== Pyridine nucleotides in Staphylococcus aureus nos SrrAB double mutant versus SrrAB mutant ==

SrrAB is a two-component regulatory system in Staphylococcus aureus that responds to respiratory status and nitric oxide. nos encodes the bacterium's nitric oxide synthase. Here the effect of losing nos was examined in a strain already lacking SrrAB. Cells were grown for 4 hours in tryptic soy broth lacking dextrose before targeted LC-MS/MS of NAD(P)(H).

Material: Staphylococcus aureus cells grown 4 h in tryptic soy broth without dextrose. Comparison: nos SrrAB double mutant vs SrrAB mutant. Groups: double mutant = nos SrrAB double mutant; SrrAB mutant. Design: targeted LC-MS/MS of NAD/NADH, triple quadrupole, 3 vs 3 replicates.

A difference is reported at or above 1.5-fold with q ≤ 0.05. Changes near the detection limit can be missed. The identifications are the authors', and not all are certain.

Of 4 compounds tested, none was higher and 1 lower in “double mutant” than in “SrrAB mutant”.

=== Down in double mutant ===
metabolite	fold change
NADH	2.5-fold

NADH is lower when nos is also disrupted.